# Proteome of FACS-sorted circulating neutrophils from healthy human blood (1 to 258 of 3104)

Whole blood from healthy volunteers was treated with a red-cell lysis and paraformaldehyde fixation buffer, cryopreserved in medium containing fetal calf serum, then thawed and sorted for CD45+ CD15+ CD11b+ granulocytes. The sorted cells were lysed and measured by label-free data-independent acquisition mass spectrometry. These volunteers were the uninfected comparison group in a study of how bacterial infection reprograms circulating neutrophils.

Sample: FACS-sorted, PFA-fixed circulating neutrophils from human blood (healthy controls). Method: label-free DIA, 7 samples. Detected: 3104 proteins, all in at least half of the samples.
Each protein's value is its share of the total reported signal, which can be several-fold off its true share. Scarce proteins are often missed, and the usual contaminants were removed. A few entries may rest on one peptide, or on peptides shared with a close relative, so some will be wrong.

| Gene name | Share (%) |
| --- | --- |
| DEFA1 | 19 |
| H4C1 | 6.8 |
| H2BC12 | 2.6 |
| H1-4 | 2.5 |
| LTF | 2.4 |
| H2AC21 | 2.1 |
| H2AC20 | 1.5 |
| H3C1 | 1.4 |
| MPO | 1.3 |
| ELANE | 1 |
| CTSG | 0.98 |
| LYZ | 0.92 |
| AZU1 | 0.86 |
| HBD | 0.86 |
| H1-5 | 0.66 |
| LCN2 | 0.63 |
| MNDA | 0.5 |
| CAMP | 0.48 |
| HBA1 | 0.48 |
| S100A9 | 0.31 |
| PRTN3 | 0.3 |
| BPI | 0.26 |
| MMP9 | 0.26 |
| S100A8 | 0.25 |
| IGHG1 | 0.25 |
| RAC2 | 0.24 |
| RNASE3 | 0.22 |
| ACTB | 0.22 |
| ANXA1 | 0.21 |
| STOM | 0.2 |
| PRG2 | 0.19 |
| EZR | 0.16 |
| IGKC | 0.16 |
| UBB | 0.16 |
| ITGB2 | 0.16 |
| ITGAM | 0.15 |
| CYBB | 0.14 |
| PADI4 | 0.13 |
| GCA | 0.12 |
| OLFM4 | 0.12 |
| CORO1A | 0.12 |
| HMGB2 | 0.12 |
| EPX | 0.11 |
| ALOX5AP | 0.11 |
| CEACAM5 | 0.11 |
| HNRNPA2B1 | 0.1 |
| SERPINA3 | 0.1 |
| GNAI2 | 0.1 |
| DEFA4 | 0.095 |
| TTR | 0.092 |
| RAB1A | 0.089 |
| CEACAM6 | 0.085 |
| HMCN1 | 0.085 |
| MYH9 | 0.082 |
| HP | 0.082 |
| ASAH1 | 0.079 |
| ROCK2 | 0.078 |
| P4HB | 0.078 |
| GSN | 0.077 |
| RETN | 0.074 |
| IGHG3 | 0.073 |
| RHOC | 0.073 |
| PGLYRP1 | 0.072 |
| MMP8 | 0.071 |
| APMAP | 0.071 |
| VAT1 | 0.07 |
| H2BC11 | 0.07 |
| RTN3 | 0.069 |
| CANX | 0.068 |
| CLIC1 | 0.068 |
| PRSS1 | 0.067 |
| FGB | 0.065 |
| PPARD | 0.065 |
| INTS1 | 0.063 |
| HNRNPK | 0.059 |
| SOD2 | 0.058 |
| FGG | 0.056 |
| TUBB4A | 0.056 |
| CYBA | 0.056 |
| IGLC7 | 0.055 |
| PDIA3 | 0.054 |
| PKM | 0.054 |
| RHOG | 0.054 |
| GNB1 | 0.053 |
| FGA | 0.052 |
| CRISP3 | 0.052 |
| MYL12B | 0.051 |
| H1-0 | 0.051 |
| TUBA3C | 0.051 |
| MACROH2A1 | 0.051 |
| CALR | 0.05 |
| CDC42 | 0.05 |
| ARF5 | 0.05 |
| CHIT1 | 0.047 |
| ARF3 | 0.047 |
| VKORC1L1 | 0.047 |
| CP | 0.046 |
| IGHM | 0.046 |
| LMNB1 | 0.045 |
| PPIA | 0.045 |
| PLG | 0.044 |
| PFN1 | 0.044 |
| HLX | 0.044 |
| GAPDH | 0.044 |
| F5 | 0.043 |
| H1-10 | 0.043 |
| AHSG | 0.043 |
| HSP90B1 | 0.042 |
| ICAM3 | 0.041 |
| ATP5F1B | 0.041 |
| LPCAT2 | 0.041 |
| H2AZ1 | 0.041 |
| HMGB1 | 0.04 |
| MYL6 | 0.039 |
| DYSF | 0.038 |
| CD177 | 0.038 |
| VNN2 | 0.038 |
| TUBA1B | 0.036 |
| CHI3L1 | 0.035 |
| ATP5F1A | 0.035 |
| NCF1 | 0.035 |
| SLC2A3 | 0.035 |
| CD63 | 0.035 |
| S100A12 | 0.035 |
| GNB2 | 0.034 |
| TLN1 | 0.034 |
| PRDX5 | 0.034 |
| NIBAN1 | 0.034 |
| RAP1B | 0.034 |
| CACNA1G | 0.033 |
| RNASE2 | 0.033 |
| IGHG2 | 0.033 |
| ESD | 0.033 |
| BST1 | 0.033 |
| CFL1 | 0.033 |
| PRG3 | 0.033 |
| PLBD1 | 0.032 |
| SNCA | 0.032 |
| CYP4F3 | 0.032 |
| FCGR3B | 0.032 |
| RAN | 0.032 |
| GNG2 | 0.03 |
| SPTAN1 | 0.03 |
| HSPA5 | 0.03 |
| PPIB | 0.03 |
| FLNA | 0.03 |
| HNRNPD | 0.029 |
| ARHGDIB | 0.029 |
| CEACAM1 | 0.029 |
| ORM1 | 0.029 |
| MYADM | 0.029 |
| TKT | 0.028 |
| ANXA11 | 0.028 |
| PSAP | 0.027 |
| FERMT3 | 0.027 |
| MDH2 | 0.027 |
| CAPZA1 | 0.027 |
| SERPINA1 | 0.026 |
| IGLC2 | 0.026 |
| RAB27A | 0.026 |
| APOH | 0.026 |
| HLA-B | 0.026 |
| LAMP2 | 0.026 |
| HSD17B11 | 0.026 |
| DHRS7 | 0.026 |
| RAB7A | 0.026 |
| SPNS1 | 0.026 |
| B2M | 0.025 |
| PTPRC | 0.025 |
| PRDX3 | 0.025 |
| CLTCL1 | 0.024 |
| OLR1 | 0.024 |
| HSPA6 | 0.024 |
| DDX39B | 0.024 |
| FLOT1 | 0.024 |
| CHADL | 0.024 |
| EHD1 | 0.024 |
| TSPO | 0.024 |
| ACTN1 | 0.024 |
| CCAR2 | 0.024 |
| PTX3 | 0.024 |
| PGD | 0.023 |
| TNRC18 | 0.023 |
| EEF1A1 | 0.023 |
| LBR | 0.023 |
| PRKCSH | 0.023 |
| VPS36 | 0.023 |
| GLIPR2 | 0.023 |
| HNRNPC | 0.023 |
| HNRNPU | 0.023 |
| GRN | 0.022 |
| SRI | 0.022 |
| RAC1 | 0.022 |
| HP1BP3 | 0.022 |
| GDI2 | 0.022 |
| HSPA1A | 0.022 |
| SQOR | 0.022 |
| TPM3 | 0.022 |
| S100P | 0.021 |
| HLA-A | 0.021 |
| MCEMP1 | 0.021 |
| ARHGAP1 | 0.021 |
| HNRNPA1 | 0.021 |
| CAT | 0.021 |
| HNRNPA3 | 0.021 |
| BLVRB | 0.021 |
| HSPA8 | 0.021 |
| MYO1F | 0.021 |
| SFPQ | 0.021 |
| ATP2A3 | 0.02 |
| GNG5 | 0.02 |
| TOR1AIP1 | 0.02 |
| CFH | 0.02 |
| HNRNPM | 0.02 |
| IGHV3OR16-9 | 0.02 |
| RAB11A | 0.02 |
| CFP | 0.02 |
| MT-CO2 | 0.02 |
| RBMX | 0.02 |
| RAB5A | 0.02 |
| MATR3 | 0.02 |
| HSPD1 | 0.02 |
| PGK1 | 0.019 |
| MGAM | 0.019 |
| PPBP | 0.019 |
| ATP5PD | 0.019 |
| HCK | 0.019 |
| HDGF | 0.019 |
| FLOT2 | 0.019 |
| ERP29 | 0.019 |
| YWHAB | 0.019 |
| AK2 | 0.019 |
| PDIA6 | 0.019 |
| SERPINB1 | 0.019 |
| MGST1 | 0.018 |
| IQGAP1 | 0.018 |
| F2 | 0.018 |
| LCP1 | 0.018 |
| FCAR | 0.018 |
| ALOX5 | 0.018 |
| FGR | 0.018 |
| HADHA | 0.018 |
| MAP2K2 | 0.018 |
| ALDOA | 0.017 |
| C4BPA | 0.017 |
| PCBP1 | 0.017 |
| FMNL1 | 0.017 |
| CTSD | 0.017 |
| TKTL2 | 0.016 |
| C5AR1 | 0.016 |
| GNAI3 | 0.016 |
| EEF1B2 | 0.016 |
| RALA | 0.016 |
| ERP44 | 0.016 |
| UNC13D | 0.016 |
| FCN1 | 0.016 |
| HNRNPUL1 | 0.016 |
| ADD1 | 0.016 |

The most abundant proteins are the neutrophil's antimicrobial granule contents: azurophil-granule defensin, myeloperoxidase, elastase, cathepsin G, azurocidin and proteinase 3, and specific-granule lactotransferrin, lipocalin-2 and cathelicidin, alongside the histones of the neutrophil's lobed nucleus. Eosinophil cationic protein, bone marrow proteoglycan and eosinophil peroxidase are also detected, as expected because eosinophils also carry CD15 and CD11b and can fall within this gate. Haemoglobin chains most likely come from residual red cells or their debris after lysis.